VIT_17s0000g08070 (Aldehyde dehydrogenase ALDH2B4_V2) in Vitis vinifera

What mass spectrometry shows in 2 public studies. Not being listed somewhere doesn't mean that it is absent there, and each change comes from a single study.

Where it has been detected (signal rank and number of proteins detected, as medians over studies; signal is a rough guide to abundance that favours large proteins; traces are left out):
leaf (Vitis vinifera with Grapevine red blotch virus) | rank 100 of 3000 (1 study)
young leaf | rank 100 of 2400 (1 study)
leaf | rank 120 of 2900 (1 study)
leaf petiole (Vitis vinifera with Grapevine red blotch virus) | rank 140 of 4000 (1 study)
young leaf (Vitis vinifera with Grapevine red blotch virus) | rank 120 of 2400 (1 study)
leaf petiole | rank 220 of 3900 (1 study)
berry mesocarp | rank 190 of 1400 (1 study)

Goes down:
veraison vs pre-veraison, in berry mesocarp of Niagara Rosada grapevine: 1.8-fold (n=3)
post-veraison vs pre-veraison, in berry mesocarp of Niagara Rosada grapevine: 4-fold (n=3)
post-veraison vs veraison, in berry mesocarp of Niagara Rosada grapevine: 2.1-fold (n=3)